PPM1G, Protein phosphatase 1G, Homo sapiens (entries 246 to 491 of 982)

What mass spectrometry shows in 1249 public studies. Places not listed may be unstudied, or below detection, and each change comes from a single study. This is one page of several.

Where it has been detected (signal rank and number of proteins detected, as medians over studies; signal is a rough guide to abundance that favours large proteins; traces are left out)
HepG2 cells: #830 of 5800 (21 studies, middle half 580 to 970)
LX-2 cells: #940 of 7300 (2 studies, 750 to 1100)
293T cells: #800 of 5400 (2 studies, 510 to 1100)
H1299 cells: #940 of 7300 (3 studies, 350 to 1400)
BPH1 cells: #440 of 1600 (1 study)
MOLT-16 cells: #640 of 3400 (1 study)
OVCAR-8 cells: #850 of 6000 (3 studies, 290 to 1400)
U251 cells: #810 of 5400 (3 studies, 760 to 910)
HEK293T cells (Homo sapiens with Severe acute respiratory syndrome coronavirus 2): #800 of 5200 (1 study)
brain endothelial cells: #1000 of 8500 (1 study)
SD-1 cells: #840 of 5700 (1 study)
fibroblasts (Homo sapiens with human cytomegalovirus): #900 of 6600 (1 study)
Huh7 cells: #930 of 7000 (12 studies, middle half 870 to 1200)
C1R cells: #530 of 2200 (1 study)
451Lu cells: #700 of 4000 (1 study)
cultured cancer cells: #1000 of 8300 (1 study)
MM.1S cells: #840 of 5600 (8 studies, middle half 600 to 1300)
MDA-MB-231 cells: #720 of 4200 (39 studies, middle half 560 to 1000)
meninges: #550 of 2400 (1 study)
double-positive cells: #850 of 5800 (1 study)
mesenchymal stem cells: #940 of 6900 (2 studies, 920 to 950)
iPSC-derived astrocytes (Homo sapiens with JC polyomavirus): #980 of 7600 (1 study)
VL-17A cells: #890 of 6100 (1 study)
pancreatic duct-like organoids: #820 of 5200 (2 studies, 770 to 860)
Mast97 cells: #1100 of 8700 (1 study)
low-grade serous ovarian carcinoma cell lines: #840 of 5500 (1 study)
AC16 cells: #920 of 6500 (2 studies, 760 to 1100)
HFE cells: #470 of 1700 (1 study)
A673 cells: #880 of 5900 (2 studies, 680 to 1100)
iPS cells: #660 of 3400 (5 studies, 220 to 810)
UT-7 cells: #880 of 5900 (1 study)
trophoblast stem cells: #830 of 5200 (2 studies, 570 to 1100)
H1792 cells: #620 of 2900 (1 study)
pluripotent stem cell-derived neurons: #740 of 4100 (1 study)
endothelial colony forming cells: #1100 of 8300 (1 study)
neuroepithelial stem cells: #660 of 3200 (1 study)
OMM2.5 cells: #670 of 3400 (1 study)
lung microvascular endothelial cells: #780 of 4600 (1 study)
HMEC-1 cells: #680 of 3300 (1 study)
iPSC-derived neurons: #970 of 6800 (6 studies, 680 to 1900)
HFFF-TERT fibroblasts (Homo sapiens with Human betaherpesvirus 5): #990 of 7000 (2 studies, 700 to 1300)
WM239A cells: #1000 of 7200 (1 study)
lung endothelial cells: #1100 of 8500 (1 study)
TEX cells: #970 of 6800 (1 study)
22Rv1 cells: #840 of 5100 (9 studies, middle half 500 to 900)
HFFF-TERT fibroblasts (Homo sapiens with Vaccinia virus): #1000 of 6900 (2 studies, 930 to 1100)
SUIT-2 cells: #570 of 2300 (2 studies, 540 to 600)
mesangial cells: #990 of 6800 (1 study)
BJ-5ta cells: #960 of 6400 (1 study)
HD-MB03 cells: #790 of 4300 (2 studies, 770 to 810)
DKFZ-BT40 cells: #900 of 5600 (1 study)
K029A cells: #980 of 6600 (1 study)
MDA-MB-435 cells: #540 of 2000 (1 study)
HEK293A cells: #800 of 4400 (1 study)
ALL-SIL cells: #700 of 3300 (1 study)
myotubes: #720 of 3500 (2 studies, 550 to 880)
NUGC cells: #580 of 2200 (1 study)
kidney endothelial cells: #1100 of 8500 (1 study)
C-28/I2 cells: #760 of 3800 (1 study)
HEK293T cells (Homo sapiens with Human immunodeficiency virus 1): #350 of 800 (1 study)
GAMG cells: #1000 of 7000 (2 studies, 1000 to 1100)
VCaP cells: #980 of 6300 (2 studies, 890 to 1100)
OSU-CLL cells: #360 of 840 (1 study)
LN-18 cells: #590 of 2300 (1 study)
fibroblasts (Homo sapiens with Human betaherpesvirus 5): #1000 of 6900 (1 study)
TT cells: #1100 of 8100 (1 study)
neuroblastoma cells: #640 of 2700 (2 studies, 360 to 930)
ChiPS4 cells: #770 of 3900 (1 study)
HFFF-TERT fibroblasts: #1000 of 6900 (2 studies, 990 to 1100)
foreskin fibroblasts: #1100 of 7200 (1 study)
Huh7 cells (Homo sapiens with MERS coronavirus): #1000 of 6900 (1 study)
T24 cells: #830 of 4400 (4 studies, 530 to 1400)
Caki-2 cells: #580 of 2100 (2 studies, 570 to 580)
ECRF24 cells: #730 of 3300 (1 study)
DU145 cells: #1000 of 6200 (2 studies, 890 to 1100)
dermal lymphatic endothelial cells: #860 of 4600 (1 study)
A2780 cells: #1100 of 7300 (3 studies, 800 to 1200)
neural stem cell spheroids: #650 of 2600 (1 study)
SK-BR-3 cells: #950 of 5600 (3 studies, 410 to 1200)
MRC-5 cells (Homo sapiens with Simian adenovirus Y25 with Severe acute respiratory syndrome coronavirus 2): #980 of 5900 (1 study)
T-ALL cells: #890 of 4800 (2 studies, 440 to 1300)
T cells: #790 of 3700 (7 studies, 500 to 1300)
mobilized peripheral blood CD34+ cells: #1200 of 8300 (1 study)
RD cells: #1100 of 7700 (2 studies, 1100 to 1200)
cholangiocytes: #1100 of 7500 (1 study)
Huh1 cells: #990 of 5900 (2 studies, 860 to 1100)
UPMM3 cells: #740 of 3200 (1 study)
B-ALL cells: #550 of 1800 (1 study)
OMM2.3 cells: #740 of 3300 (1 study)
N/TERT keratinocytes: #890 of 4700 (1 study)
LNCaP AI cells: #1100 of 6700 (1 study)
glioblastoma stem cells: #760 of 3400 (1 study)
activated CD4+ T cells: #770 of 3400 (1 study)
LUHMES cells: #910 of 4700 (2 studies, 860 to 960)
Hep3B2.1-7 cells: #1100 of 6600 (1 study)
breast cell lines: #640 of 2300 (1 study)
HUVEC-CS cells: #1000 of 5900 (1 study)
SK-MEL-239 cells: #910 of 4700 (1 study)
pancreatic stellate cells: #870 of 4200 (1 study)
TIG-3 cells: #1100 of 6700 (1 study)
H226 cells: #760 of 3100 (1 study)
NCM460 cells: #500 of 1300 (1 study)
leukemic stem/progenitor cells: #1200 of 7800 (1 study)
tumor pericytes: #1000 of 5600 (1 study)
iPSC-derived cardiac cells: #1100 of 6800 (1 study)
mammary epithelial and breast cancer cell lines: #890 of 4300 (1 study)
AsPC-1 cells: #860 of 4000 (3 studies, 680 to 1000)
HUVEC: #1100 of 6300 (6 studies, 660 to 1300)
cortical organoids: #950 of 4800 (5 studies, 700 to 2000)
NCI-H1650 cells: #790 of 3300 (1 study)
regulatory T cells: #760 of 3100 (1 study)
LNCaP cells: #970 of 5000 (8 studies, middle half 890 to 1100)
cardiac endothelial cells: #1300 of 8400 (1 study)
KM12C cells: #1100 of 6800 (1 study)
kidney tubular epithelial cells: #1300 of 9200 (1 study)
stem cell-derived islets: #950 of 4700 (1 study)
NCI-H1568 cells: #1200 of 7200 (1 study)
HaCaT cells: #880 of 3900 (7 studies, 550 to 1200)
HGEK-16 gingival keratinocytes (Homo sapiens with Aggregatibacter actinomycetemcomitans): #800 of 3300 (1 study)
Caki-1 cells: #660 of 2200 (3 studies, 580 to 1100)
differentiated SH-SY5Y cells: #520 of 1300 (1 study)
NCI-H660 cells: #1400 of 9500 (1 study)
HFFF-TERT fibroblasts (Homo sapiens with human cytomegalovirus): #1100 of 5800 (1 study)
HBEC3-KT cells: #970 of 4600 (1 study)
PL45 cells: #710 of 2500 (1 study)
AML cells: #1100 of 5800 (4 studies, 630 to 1800)
aortic endothelial cells: #1100 of 6100 (2 studies, 1000 to 1200)
MDA-MB-231-LM2 cells: #1100 of 5600 (1 study)
SW1990 cells: #1200 of 7000 (1 study)
placenta barrier model: #1200 of 7000 (1 study)
meningioma: #670 of 2100 (1 study)
CD4+ T cells: #1000 of 5200 (4 studies, 410 to 3100)
BT-474 cells: #1100 of 5800 (4 studies, 710 to 1400)
colon organoids: #840 of 3300 (3 studies, 780 to 1500)
glioblastoma cells: #1200 of 6400 (5 studies, 330 to 2000)
iPSC-derived myoblasts: #1100 of 5700 (1 study)
hESC-derived organoids: #1200 of 7200 (1 study)
OVCAR-3 cells: #1300 of 7300 (3 studies, 1200 to 2400)
glioma stem cells: #1200 of 7000 (3 studies, 560 to 1500)
Huh7 cells (Homo sapiens with SARS coronavirus): #1200 of 6500 (1 study)
liver endothelial cells: #1300 of 8400 (1 study)
MDA-MB-415 cells: #930 of 4000 (1 study)
MOLM-13 cells: #1000 of 4800 (4 studies, 830 to 1300)
RCC4 cells: #1200 of 6300 (1 study)
NCI-H23 cells: #1100 of 5400 (2 studies, 680 to 1500)
pericytes: #1200 of 6500 (1 study)
BT-20 cells: #1200 of 6000 (2 studies, 1000 to 1300)
HPAC cells: #730 of 2400 (3 studies, 600 to 830)
ACH-3P cells: #760 of 2600 (1 study)
PC-3 cells: #1100 of 5800 (10 studies, middle half 910 to 1300)
PANC-1 and stellate cell co-culture: #700 of 2200 (1 study)
HGEK-16 gingival keratinocytes (Homo sapiens with Aggregatibacter aphrophilus): #870 of 3300 (1 study)
acute myeloid leukemia cells: #990 of 4300 (1 study)
RERF-LC-KJ cells: #860 of 3300 (1 study)
Hs 578T cells: #1100 of 5600 (2 studies, 770 to 1500)
iPSC-derived midbrain progenitor cells: #1200 of 6700 (1 study)
induced neurons: #1200 of 5900 (5 studies, 1200 to 1400)
prostate tumor orthograft (Homo sapiens with Mus musculus): #840 of 3000 (1 study)
ovarian tumor: #1300 of 7300 (3 studies, 850 to 1500)
C3A cells: #910 of 3400 (1 study)
peripheral blood leukemia cells: #1200 of 5600 (3 studies, 1100 to 1300)
bone marrow mesenchymal stem cells: #1200 of 5500 (2 studies, 800 to 1500)
CD34+ bone marrow cells: #1000 of 4100 (1 study)
blood outgrowth endothelial cells: #1400 of 8300 (1 study)
astrocytes (Homo sapiens with Human immunodeficiency virus 1 with Severe acute respiratory syndrome coronavirus 2): #1200 of 5600 (1 study)
KGN cells: #1000 of 4100 (3 studies, 1000 to 1600)
KM12SM cells: #1300 of 6700 (1 study)
HPAF-II cells: #820 of 2700 (3 studies, 780 to 970)
skin-derived mast cells: #1000 of 4100 (1 study)
OE33 cells: #1100 of 4600 (2 studies, 1000 to 1200)
dermal microvascular endothelial cells: #1300 of 6700 (2 studies, 1200 to 1400)
metastatic pancreatic ductal adenocarcinoma tumor: #1300 of 7000 (1 study)
THP-1 macrophages: #1100 of 4800 (9 studies, middle half 950 to 1300)
MFM223 and MDA-MB-231 cells: #1300 of 6900 (1 study)
CHLA-266 cells: #840 of 2700 (1 study)
OECM-1 cells: #1300 of 6700 (1 study)
RPE1 cells: #890 of 3000 (5 studies, 350 to 1400)
induced regulatory T cells: #960 of 3500 (1 study)
THP-1 cells (Homo sapiens with Mycobacterium marinum): #890 of 3100 (1 study)
conventional CD4+ T cells: #880 of 3000 (1 study)
SK-HEP-1 cells: #980 of 3600 (1 study)
BT-549 cells: #1200 of 5900 (4 studies, 900 to 1600)
umbilical cord blood: #760 of 2200 (1 study)
NCI-H838 cells: #920 of 3100 (1 study)
ventricular zone: #840 of 2600 (1 study)
peripheral blood mononuclear cells: #1300 of 5900 (5 studies, 850 to 1700)
bone marrow plasma cells: #1200 of 4900 (2 studies, 1000 to 1300)
astrocytes (Homo sapiens with Severe acute respiratory syndrome coronavirus 2): #1200 of 5600 (1 study)
IGROV1 cells: #1200 of 5200 (1 study)
metastatic tumor: #760 of 2100 (1 study)
peripheral blood leukocytes: #1100 of 4100 (1 study)
retinal pigment epithelium: #1400 of 7100 (1 study)
brain organoids (Homo sapiens with Oropouche virus): #1200 of 5200 (1 study)
HEK293T cells (Homo sapiens with Human immunodeficiency virus 2): #480 of 820 (1 study)
Capan-2 cells: #820 of 2400 (3 studies, 760 to 1000)
UMRC-2 cells: #820 of 2400 (1 study)
H292 cells: #690 of 1700 (1 study)
DLD-1 cells: #1000 of 3800 (9 studies, middle half 750 to 1100)
differentiated neurons: #960 of 3200 (1 study)
ES-2 cells: #1200 of 4800 (1 study)
Burkitt lymphoma tumor: #1200 of 4900 (1 study)
SNU-475 cells: #540 of 1000 (1 study)
H4 neuroglioma cells: #990 of 3500 (1 study)
UM-UC-3 cells: #1100 of 4100 (2 studies, 930 to 1200)
RPTEC/TERT1 cells: #980 of 3300 (2 studies, 890 to 1100)
T47D cells: #1100 of 4300 (8 studies, middle half 940 to 1200)
fibroblasts (Homo sapiens with Murine respirovirus): #1500 of 7300 (1 study)
JHOC-5 cells: #1400 of 6900 (2 studies, 1300 to 1600)
peripheral blood AML blasts: #1300 of 5500 (1 study)
choroid plexus organoids: #1400 of 6300 (1 study)
MRC-5 cells: #1200 of 4700 (2 studies, 1000 to 1400)
MKN cells: #820 of 2200 (1 study)
memory T cells: #1300 of 5500 (1 study)
H1944 cells: #900 of 2700 (1 study)
BEAS-2B cells: #880 of 2500 (3 studies, 680 to 1400)
SCC-25 cells: #1000 of 3300 (1 study)
HGEK-16 gingival keratinocytes: #980 of 3100 (1 study)
143B cells: #1200 of 4500 (1 study)
HK-2 cells: #1200 of 4600 (2 studies, 950 to 1400)
RD cells (Homo sapiens with Enterovirus A71): #900 of 2600 (1 study)
ARPE-19 cells: #1400 of 6600 (2 studies, 900 to 2000)
HPDE cells: #890 of 2500 (1 study)
OKF6/TERT1 cells: #1100 of 4100 (1 study)
Huh7 xenograft tumor (Homo sapiens with Mus musculus): #1200 of 4400 (1 study)
liver sinusoidal endothelial cells: #1500 of 6800 (1 study)
HFF-1 cells (Homo sapiens with Human betaherpesvirus 5): #1300 of 5100 (1 study)
brainstem organoids: #980 of 3000 (1 study)
THP-1 macrophages (Homo sapiens with Vaccinia virus): #1500 of 7200 (1 study)
IMR-32 cells: #1000 of 3200 (1 study)
oral squamous cell carcinoma: #1200 of 4600 (1 study)
cerebral organoids: #1300 of 5400 (9 studies, middle half 700 to 1400)
HGEK-16 gingival keratinocytes (Homo sapiens with Aggregatibacter aphrophilus with Aggregatibacter actinomycetemcomitans): #1000 of 3300 (1 study)
OCI cells: #970 of 2900 (1 study)
naive T cells: #1300 of 5400 (1 study)
pancreatic tumor: #1600 of 7600 (3 studies, 1300 to 2600)
CD3+ T cells: #1000 of 3100 (1 study)
UPMM2 cells: #990 of 3000 (1 study)
iPSC-derived podocytes: #1100 of 3400 (1 study)
NCI-H292 cells: #820 of 2000 (1 study)
spleen: #1000 of 3200 (1 study)
CD8+ CAR-T cells: #1500 of 6400 (1 study)
CFPAC-1 cells: #860 of 2200 (2 studies, 850 to 860)
iPSC-derived cortical neurons: #1400 of 5500 (2 studies, 1300 to 1400)
iPSC-derived cardiomyocytes: #1400 of 6000 (7 studies, 730 to 2800)
LM3 cells: #1300 of 5300 (1 study)
HSMM-C3 cells: #1200 of 4100 (1 study)